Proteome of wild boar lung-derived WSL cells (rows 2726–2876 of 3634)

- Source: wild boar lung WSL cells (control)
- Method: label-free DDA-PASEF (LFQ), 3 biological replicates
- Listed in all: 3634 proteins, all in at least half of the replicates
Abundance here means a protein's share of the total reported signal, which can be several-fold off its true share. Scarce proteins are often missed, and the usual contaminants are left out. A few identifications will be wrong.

ENSSSCP00000020519 (ENSSSCG00000005052 WD repeat and HMG-box DNA binding protein 1 - VGNC Symbol VGNC:94904): 43 ppm; ENSSSCP00000053053 (ENSSSCG00000009739 nucleolar complex associated 4 homolog - VGNC Symbol VGNC:90809): 43 ppm; ENSSSCP00000026577 (ENSSSCG00000028343 mitochondrial ribosomal protein L9 - VGNC Symbol VGNC:90380): 43 ppm; ENSSSCP00000057641 (ENSSSCG00000010824 RAB3 GTPase activating non-catalytic protein subunit 2 - VGNC Symbol VGNC:95833): 43 ppm; ENSSSCP00000061342 (ENSSSCG00000012146 CTP synthase 2 - VGNC Symbol VGNC:87071): 43 ppm; ENSSSCP00000042019 (ENSSSCG00000037686 transducin beta like 3 - VGNC Symbol VGNC:93790): 43 ppm; ENSSSCP00000014960 (ENSSSCG00000014068 UTP15 small subunit processome component - VGNC Symbol VGNC:94782): 43 ppm; ENSSSCP00000006894 (ENSSSCG00000006469 mitochondrial ribosomal protein L24 - VGNC Symbol VGNC:90357): 43 ppm; ENSSSCP00000058146 (ENSSSCG00000006179 staufen double-stranded RNA binding protein 2 - VGNC Symbol VGNC:98873): 43 ppm; ENSSSCP00000067664 (ENSSSCG00000037343 mitochondrial ribosomal protein S11 - VGNC Symbol VGNC:90382): 43 ppm; ENSSSCP00000040865 (ENSSSCG00000003870 nardilysin convertase - VGNC Symbol VGNC:90893): 43 ppm.
ENSSSCP00000055519 (ENSSSCG00000015660 6-phosphofructo-2-kinase/fructose-2 6-biphosphatase 2 - VGNC Symbol VGNC:91335): 43 ppm; ENSSSCP00000020982 (ENSSSCG00000028712 ATP synthase mitochondrial F1 complex assembly factor 2 - VGNC Symbol VGNC:85682): 43 ppm; ENSSSCP00000014360 (ENSSSCG00000013511 HDGF like 2 - VGNC Symbol VGNC:99756): 43 ppm; ENSSSCP00000007612 (ENSSSCG00000035666 chromosome 17 C20orf27 homolog - VGNC Symbol VGNC:95684): 43 ppm; ENSSSCP00000069144 (ENSSSCG00000047420 copine 1 - NCBI gene (formerly Entrezgene) 100233174): 43 ppm; ENSSSCP00000051024 (ENSSSCG00000032740 transmembrane protein 106B - HGNC:22407): 43 ppm; ENSSSCP00000067770 (ENSSSCG00000001706 alanyl-tRNA synthetase 2 mitochondrial - VGNC Symbol VGNC:84941): 43 ppm; ENSSSCP00000061467 (ENSSSCG00000015648 eukaryotic translation initiation factor 2D - VGNC Symbol VGNC:87613): 43 ppm; ENSSSCP00000050616 (ENSSSCG00000009791 arginine and serine rich coiled-coil 2 - VGNC Symbol VGNC:92488): 43 ppm; ENSSSCP00000054701 (ENSSSCG00000009276 exportin 4 - VGNC Symbol VGNC:95004): 43 ppm; ENSSSCP00000048416 (ENSSSCG00000017744 SUZ12 polycomb repressive complex 2 subunit - VGNC Symbol VGNC:93638): 43 ppm.
ENSSSCP00000041795 (ENSSSCG00000001488 glutamate-cysteine ligase catalytic subunit - VGNC Symbol VGNC:88386): 42 ppm; ENSSSCP00000034835 (ENSSSCG00000022454 nuclear receptor binding protein 1 - VGNC Symbol VGNC:90891): 42 ppm; ENSSSCP00000012533 (ENSSSCG00000011763 mitochondrial ribosomal protein L47 - VGNC Symbol VGNC:90371): 42 ppm; ENSSSCP00000051732 (ENSSSCG00000036960 NOP10 ribonucleoprotein - VGNC Symbol VGNC:90819): 42 ppm; ENSSSCP00000066404 (ENSSSCG00000003877 Fas associated factor 1 - VGNC Symbol VGNC:87879): 42 ppm, seen in 2 of 3; ENSSSCP00000054314 (ENSSSCG00000014997 of 2 Hsap:caspase 5 - HGNC:1506): 42 ppm; ENSSSCP00000065522 (ENSSSCG00000005271 carnosine N-methyltransferase 1 - VGNC Symbol VGNC:86195): 42 ppm; ENSSSCP00000012289 (ENSSSCG00000011529 tRNA nucleotidyl transferase 1 - VGNC Symbol VGNC:94457): 42 ppm; ENSSSCP00000073676 (ENSSSCG00000011218 solute carrier family 4 member 7 - VGNC Symbol VGNC:93135): 42 ppm; ENSSSCP00000072434 (ENSSSCG00000003637 MAP7 domain containing 1 - VGNC Symbol VGNC:89993): 42 ppm, seen in 2 of 3; ENSSSCP00000024566 (ENSSSCG00000020777 TRIO and F-actin binding protein - HGNC:17009): 42 ppm.
ENSSSCP00000003417 (ENSSSCG00000003153 ferritin light chain - NCBI gene (formerly Entrezgene) 397035): 42 ppm; ENSSSCP00000053565 (ENSSSCG00000034398 chromosome 4 C8orf37 homolog - VGNC Symbol VGNC:86035): 42 ppm; ENSSSCP00000000642 (ENSSSCG00000000611 descr. not available): 42 ppm; ENSSSCP00000004662 (ENSSSCG00000004317 ubiquitin conjugating enzyme E2 J1 - VGNC Symbol VGNC:94644): 42 ppm; ENSSSCP00000065588 (ENSSSCG00000009818 intraflagellar transport 81 - VGNC Symbol VGNC:89051): 42 ppm; ENSSSCP00000027841 (ENSSSCG00000023935 GDP-mannose pyrophosphorylase A - NCBI gene (formerly Entrezgene) 100623137): 42 ppm; ENSSSCP00000015935 (ENSSSCG00000015011 descr. not available): 42 ppm; ENSSSCP00000070397 (ENSSSCG00000028377 crystallin zeta like 1 - VGNC Symbol VGNC:87026): 42 ppm; ENSSSCP00000055689 (ENSSSCG00000009876 DEAD-box helicase 54 - VGNC Symbol VGNC:87230): 42 ppm; ENSSSCP00000001072 (ENSSSCG00000001002 pre-mRNA processing factor 4B - VGNC Symbol VGNC:91845): 42 ppm; ENSSSCP00000058676 (ENSSSCG00000006310 POU class 2 homeobox 1 - VGNC Symbol VGNC:91672): 42 ppm.
SMAD3 (Mothers against decapentaplegic homolog 3): 42 ppm; ENSSSCP00000054338 (ENSSSCG00000036060 RRAD Ras related glycolysis inhibitor and calcium channel regulator - VGNC Symbol VGNC:92454): 42 ppm; ENSSSCP00000072203 (ENSSSCG00000027973 component of oligomeric golgi complex 4 - VGNC Symbol VGNC:86856): 42 ppm; ENSSSCP00000019405 (ENSSSCG00000005399 ring finger protein 20 - VGNC Symbol VGNC:92378): 42 ppm; ENSSSCP00000057542 (ENSSSCG00000023112 PDS5 cohesin associated factor A - HGNC:29088): 42 ppm; ENSSSCP00000050592 (ENSSSCG00000012063 VPS26 endosomal protein sorting factor C - VGNC Symbol VGNC:94845): 42 ppm; ENSSSCP00000014710 (ENSSSCG00000013837 A-kinase anchoring protein 8 - VGNC Symbol VGNC:85223): 42 ppm; ENSSSCP00000066366 (ENSSSCG00000017593 UTP18 small subunit processome component - VGNC Symbol VGNC:94783): 42 ppm; RPL7L1 (Large ribosomal subunit protein uL30): 42 ppm; ENSSSCP00000027892 (ENSSSCG00000026229 pterin-4 alpha-carbinolamine dehydratase 2 - VGNC Symbol VGNC:100319): 42 ppm; ENSSSCP00000062518 (ENSSSCG00000028288 pre-mRNA processing factor 38A - HGNC:25930): 42 ppm.
ENSSSCP00000036965 (ENSSSCG00000006866 dihydrolipoamide branched chain transacylase E2 - VGNC Symbol VGNC:87169): 42 ppm; ENSSSCP00000010342 (ENSSSCG00000009683 kinesin family member 13B - VGNC Symbol VGNC:89455): 42 ppm; ENSSSCP00000046230 (ENSSSCG00000011804 replication factor C subunit 4 - VGNC Symbol VGNC:92234): 42 ppm; ENSSSCP00000007404 (ENSSSCG00000025691 BCL10 immune signaling adaptor - VGNC Symbol VGNC:96561): 41 ppm; ENSSSCP00000020245 (ENSSSCG00000025941 protein tyrosine phosphatase 4A1 - HGNC:9634): 41 ppm; ENSSSCP00000060500 (ENSSSCG00000014955 MRE11 homolog double strand break repair nuclease - VGNC Symbol VGNC:90342): 41 ppm; ENSSSCP00000060149 (ENSSSCG00000022506 collagen type VI alpha 1 chain - HGNC:2211): 41 ppm; ENSSSCP00000074177 (ENSSSCG00000015755 1-acylglycerol-3-phosphate O-acyltransferase 5 - VGNC Symbol VGNC:95954): 41 ppm; ENSSSCP00000017892 (ENSSSCG00000016884 pelota mRNA surveillance and ribosome rescue factor - VGNC Symbol VGNC:91309): 41 ppm; ENSSSCP00000050330 (ENSSSCG00000032446 chromosome 9 C1orf116 homolog - VGNC Symbol VGNC:86093): 41 ppm; ENSSSCP00000034118 (ENSSSCG00000016118 cytochrome P450 family 20 subfamily A member 1 - VGNC Symbol VGNC:103366): 41 ppm.
ENSSSCP00000017737 (ENSSSCG00000016747 NudC domain containing 3 - VGNC Symbol VGNC:90951): 41 ppm; ENSSSCP00000027296 (ENSSSCG00000028035 of 2 Hsap:zinc finger CCCH-type containing 11A - HGNC:29093): 41 ppm; ENSSSCP00000061728 (ENSSSCG00000033786 of 1 Hsap:RAS related 2 - HGNC:17271): 41 ppm; ENSSSCP00000024117 (ENSSSCG00000029494 RB binding protein 9 serine hydrolase - VGNC Symbol VGNC:96532): 41 ppm; ENSSSCP00000062642 (ENSSSCG00000016970 survival of motor neuron 1 telomeric - NCBI gene (formerly Entrezgene) 100170853): 41 ppm; ENSSSCP00000063098 (ENSSSCG00000013478 deoxyhypusine hydroxylase - VGNC Symbol VGNC:87400): 41 ppm; ENSSSCP00000012914 (ENSSSCG00000012131 motile sperm domain containing 2 - VGNC Symbol VGNC:90314): 41 ppm; ENSSSCP00000034695 (ENSSSCG00000002287 membrane palmitoylated protein 5 - VGNC Symbol VGNC:98136): 41 ppm; ENSSSCP00000014650 (ENSSSCG00000013779 protein kinase N1 - VGNC Symbol VGNC:91481): 41 ppm; ENSSSCP00000002614 (ENSSSCG00000002412 stonin 2 - VGNC Symbol VGNC:93568): 41 ppm; ENSSSCP00000041372 (ENSSSCG00000006930 SH3 domain containing GRB2 like endophilin B1 - VGNC Symbol VGNC:92826): 41 ppm.
ENSSSCP00000014427 (ENSSSCG00000013576 syntaxin binding protein 2 - VGNC Symbol VGNC:93597): 41 ppm; ENSSSCP00000049550 (ENSSSCG00000037116 zinc and ring finger 2 - VGNC Symbol VGNC:95317): 41 ppm; ENSSSCP00000068938 (ENSSSCG00000015009 protein O-glucosyltransferase 3 - HGNC:28496): 41 ppm; ENSSSCP00000070862 (ENSSSCG00000011833 discs large MAGUK scaffold protein 1 - VGNC Symbol VGNC:87326): 41 ppm; ENSSSCP00000005624 (ENSSSCG00000005232 SWI/SNF related matrix associated actin dependent regulator of chromatin subfamily a member 2 - VGNC Symbol VGNC:93226): 41 ppm; ENSSSCP00000064226 (ENSSSCG00000033842 craniofacial development protein 1 - VGNC Symbol VGNC:86610): 41 ppm; ENSSSCP00000022461 (ENSSSCG00000023738 component of oligomeric golgi complex 3 - HGNC:18619): 41 ppm; ENSSSCP00000039505 (ENSSSCG00000034976 of 1 Hsap:UDP glucuronosyltransferase family 2 member A3 - HGNC:28528): 40 ppm; ENSSSCP00000046502 (ENSSSCG00000032182 CGG triplet repeat binding protein 1 - VGNC Symbol VGNC:86615): 40 ppm; ENSSSCP00000015889 (ENSSSCG00000014965 endonuclease domain containing 1 - VGNC Symbol VGNC:87697): 40 ppm; ENSSSCP00000067801 (ENSSSCG00000002396 glutathione S-transferase zeta 1 - VGNC Symbol VGNC:88727): 40 ppm.
ENSSSCP00000063568 (ENSSSCG00000014829 mitochondrial ribosomal protein L48 - VGNC Symbol VGNC:90372): 40 ppm; ENSSSCP00000017151 (ENSSSCG00000016189 angio associated migratory cell protein - VGNC Symbol VGNC:95868): 40 ppm; ENSSSCP00000041120 (ENSSSCG00000038955 calcium modulating ligand - VGNC Symbol VGNC:86161): 40 ppm; ENSSSCP00000068407 (ENSSSCG00000000528 plakophilin 2 - VGNC Symbol VGNC:91486): 40 ppm; ENSSSCP00000003032 (ENSSSCG00000002813 katanin regulatory subunit B1 - VGNC Symbol VGNC:89312): 40 ppm; ENSSSCP00000031359 (ENSSSCG00000028005 VPS33A core subunit of CORVET and HOPS complexes - NCBI gene (formerly Entrezgene) 100049702): 40 ppm; ENSSSCP00000060730 (ENSSSCG00000017918 arrestin beta 2 - VGNC Symbol VGNC:85543): 40 ppm; ENSSSCP00000053361 (ENSSSCG00000017218 cerebellar deration related protein 2 like - VGNC Symbol VGNC:86522): 40 ppm; ENSSSCP00000005836 (ENSSSCG00000005441 elongator acetyltransferase complex subunit 1 - VGNC Symbol VGNC:97976): 40 ppm; ENSSSCP00000047054 (ENSSSCG00000022952 NMD3 ribosome export adaptor - VGNC Symbol VGNC:90790): 40 ppm; ENSSSCP00000063236: 40 ppm.
ENSSSCP00000063805 (ENSSSCG00000000869 UTP20 small subunit processome component - VGNC Symbol VGNC:94784): 40 ppm; ENSSSCP00000023622 (ENSSSCG00000022820 descr. not available): 40 ppm; ENSSSCP00000058902 (ENSSSCG00000029185 microtubule associated protein RP/EB family member 3 - VGNC Symbol VGNC:90015): 40 ppm; ENSSSCP00000027225 (ENSSSCG00000004983 of 7 Hsap:MIA SH3 domain ER export factor 2 - HGNC:18432): 40 ppm; ENSSSCP00000029850 (ENSSSCG00000007521 negative elongation factor complex member C/D - VGNC Symbol VGNC:98153): 40 ppm; ENSSSCP00000067559 (ENSSSCG00000009666 epoxide hydrolase 2 - NCBI gene (formerly Entrezgene) 414425): 40 ppm; ENSSSCP00000021768 (ENSSSCG00000022912 5-nucleotidase cytosolic IIIA - VGNC Symbol VGNC:98162): 40 ppm; RABGGTA (Geranylgeranyl transferase type-2 subunit alpha): 39 ppm; ENSSSCP00000070070 (ENSSSCG00000004884 thioredoxin related transmembrane protein 3 - VGNC Symbol VGNC:94248): 39 ppm; ENSSSCP00000041096 (ENSSSCG00000003679 protein phosphatase 4 regulatory subunit 1 - VGNC Symbol VGNC:98540): 39 ppm; ENSSSCP00000032922 (ENSSSCG00000010053 of 2 Hsap:sperm antigen with calponin homology and coiled-coil domains 1 like - HGNC:29022): 39 ppm.
ENSSSCP00000051596 (ENSSSCG00000037307 protein regulator of cytokinesis 1 - HGNC:9341): 39 ppm; ENSSSCP00000073300 (ENSSSCG00000022301 eukaryotic translation initiation factor 4E binding protein 1 - VGNC Symbol VGNC:96268): 39 ppm, seen in 2 of 3; ENSSSCP00000016586 (ENSSSCG00000015645 of 3 Hsap:SLIT-ROBO Rho GTPase activating protein 2C - HGNC:30584): 39 ppm; ENSSSCP00000008133 (ENSSSCG00000007623 BUD31 homolog - VGNC Symbol VGNC:85921): 39 ppm; ENSSSCP00000002491 (ENSSSCG00000002294 arginase 2 - VGNC Symbol VGNC:85455): 39 ppm; ENSSSCP00000067371 (ENSSSCG00000022162 RAB11 family interacting protein 5 - HGNC:24845): 39 ppm; ENSSSCP00000025709 (ENSSSCG00000030358 sterile alpha and TIR motif containing 1 - VGNC Symbol VGNC:99038): 39 ppm; ENSSSCP00000003707 (ENSSSCG00000003421 F-box protein 6 - NCBI gene (formerly Entrezgene) 100524148): 39 ppm; ENSSSCP00000017549 (ENSSSCG00000016565 zinc finger C3HC-type containing 1 - VGNC Symbol VGNC:95104): 39 ppm; ENSSSCP00000074351 (ENSSSCG00000027806 SAM and HD domain containing deoxynucleoside triphosphate triphosphohydrolase 1 - VGNC Symbol VGNC:95712): 39 ppm; ENSSSCP00000045506 (ENSSSCG00000012425 uracil phosphoribosyltransferase homolog - VGNC Symbol VGNC:98403): 39 ppm.
ENSSSCP00000007344 (ENSSSCG00000006889 Rho GTPase activating protein 29 - VGNC Symbol VGNC:85468): 39 ppm; ENSSSCP00000021414 (ENSSSCG00000023078 WD repeat domain 4 - VGNC Symbol VGNC:94919): 39 ppm; ENSSSCP00000038014 (ENSSSCG00000023801 LanC like 2 - VGNC Symbol VGNC:89633): 39 ppm; ENSSSCP00000002656 (ENSSSCG00000002455 golgin A5 - VGNC Symbol VGNC:88552): 39 ppm; ENSSSCP00000053799 (ENSSSCG00000032552 ring finger and FYVE like domain containing E3 ubiquitin protein ligase - VGNC Symbol VGNC:98289): 39 ppm; ENSSSCP00000020115 (ENSSSCG00000017601 target of myb1 like 1 membrane trafficking protein - VGNC Symbol VGNC:94302): 39 ppm; ENSSSCP00000050487 (ENSSSCG00000034387 ADP ribosylation factor like GTPase 2 - VGNC Symbol VGNC:97885): 39 ppm; ENSSSCP00000032584 (ENSSSCG00000010594 5-nucleotidase cytosolic II - VGNC Symbol VGNC:90920): 39 ppm; ENSSSCP00000068936 (ENSSSCG00000006687 integrin subunit alpha 10 - VGNC Symbol VGNC:89232): 39 ppm; ENSSSCP00000030561 (ENSSSCG00000010580 nuclear factor kappa B subunit 2 - VGNC Symbol VGNC:90720): 39 ppm; ENSSSCP00000018272 (ENSSSCG00000017245 CDC42 effector protein 4 - VGNC Symbol VGNC:86458): 39 ppm.
ENSSSCP00000037430 (ENSSSCG00000039838 regulator of G protein signaling 10 - VGNC Symbol VGNC:92259): 39 ppm; ENSSSCP00000039980 (ENSSSCG00000007280 itchy E3 ubiquitin protein ligase - HGNC:13890): 39 ppm; ENSSSCP00000048015 (ENSSSCG00000030957 nuclear factor kappa B subunit 1 - VGNC Symbol VGNC:90719): 39 ppm; ENSSSCP00000018133 (ENSSSCG00000017116 lysophosphatidylcholine acyltransferase 1 - VGNC Symbol VGNC:89788): 39 ppm; ENSSSCP00000035595 (ENSSSCG00000004919 NEDD4 like E3 ubiquitin protein ligase - VGNC Symbol VGNC:90667): 39 ppm; ENSSSCP00000041028 (ENSSSCG00000008012 hydroxyacylglutathione hydrolase - VGNC Symbol VGNC:88773): 38 ppm; ENSSSCP00000014051 (ENSSSCG00000013223 nucleoporin 160 - VGNC Symbol VGNC:90975): 38 ppm; ENSSSCP00000023249 (ENSSSCG00000024445 methyltransferase like 3 - VGNC Symbol VGNC:90164): 38 ppm; ENSSSCP00000024078 (ENSSSCG00000027165 ubiquitin conjugating enzyme E2 G2 - VGNC Symbol VGNC:94642): 38 ppm; ENSSSCP00000057201 (ENSSSCG00000006294 NME/NM23 family member 7 - VGNC Symbol VGNC:90794): 38 ppm; ENSSSCP00000027283 (ENSSSCG00000025179 NECAP endocytosis associated 1 - VGNC Symbol VGNC:90660): 38 ppm.
ENSSSCP00000006490 (ENSSSCG00000006078 POP1 homolog ribonuclease P/MRP subunit - VGNC Symbol VGNC:91663): 38 ppm; ENSSSCP00000073354 (ENSSSCG00000000755 ELKS/RAB6-interacting/CAST family member 1 - VGNC Symbol VGNC:87761): 38 ppm; ENSSSCP00000054379 (ENSSSCG00000022478 serine/threonine kinase 10 - HGNC:11388): 38 ppm; ENSSSCP00000047742 (ENSSSCG00000000806 SR-related CTD associated factor 11 - VGNC Symbol VGNC:92602): 38 ppm; ENSSSCP00000033705 (ENSSSCG00000010252 hexokinase domain containing 1 - VGNC Symbol VGNC:88894): 38 ppm; ENSSSCP00000065648 (ENSSSCG00000039882 HtrA serine peptidase 2 - VGNC Symbol VGNC:89004): 38 ppm; ENSSSCP00000070123 (ENSSSCG00000002285 gephyrin - VGNC Symbol VGNC:88587): 38 ppm; ENSSSCP00000022904 (ENSSSCG00000029198 cullin 5 - VGNC Symbol VGNC:87089): 38 ppm.